PSMC3, Proteasome 26S subunit, ATPase 3 in Bos taurus

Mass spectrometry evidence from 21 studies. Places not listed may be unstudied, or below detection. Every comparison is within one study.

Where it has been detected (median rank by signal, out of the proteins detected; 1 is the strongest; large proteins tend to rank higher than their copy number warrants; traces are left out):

granulosa cells [#320 of 4100 (1 study)]
8-12 cell embryo [#220 of 1600 (1 study)]
MDBK cells [#340 of 3100 (1 study)]
MDBK cells (Bos taurus with Caprine alphaherpesvirus 1) [#380 of 3100 (1 study)]
myoblasts [#480 of 4800 (1 study)]
4-6 cell embryo [#300 of 1600 (1 study)]
embryo [#330 of 1700 (1 study)]
arcuate nucleus [#590 of 4300 (1 study)]
kidney [#720 of 5200 (1 study)]
anterior pituitary [#640 of 3800 (1 study)]
submandibular gland [#600 of 3100 (1 study)]
testis [#760 of 4400 (1 study)]
rumen epithelium [#630 of 3000 (1 study)]
blastocyst [#560 of 2200 (2 studies, 280 to 850)]
corpus luteum [#630 of 1700 (1 study)]
skeletal muscle [#490 of 940 (1 study)]
endometrial epithelial cells [#830 of 1700 (1 study)]
sperm [#970 of 1700 (3 studies, 750 to 1100)]
cumulus cells [#1100 of 2100 (1 study)]

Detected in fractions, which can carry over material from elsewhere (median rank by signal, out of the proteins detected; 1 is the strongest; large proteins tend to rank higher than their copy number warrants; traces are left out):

oviduct, decellularized extracellular matrix [#280 of 2500 (1 study)]
ovarian medulla, decellularized extracellular matrix [#360 of 2200 (1 study)]
ovarian cortex, decellularized extracellular matrix [#380 of 1900 (1 study)]
endometrium, decellularized extracellular matrix [#390 of 1900 (1 study)]
seminal plasma, extracellular vesicles [#400 of 1800 (1 study)]

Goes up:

blastocyst vs 8-12 cell stage [pools of 4 in vivo-developed embryos from Holstein donor cows]: 3.4× (n=4)

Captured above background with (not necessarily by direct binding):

MCP21 (anti-alpha2) pull-down vs OX8 control antibody pull-down [immunoprecipitates from bovine testis]: 3.4× (n=4)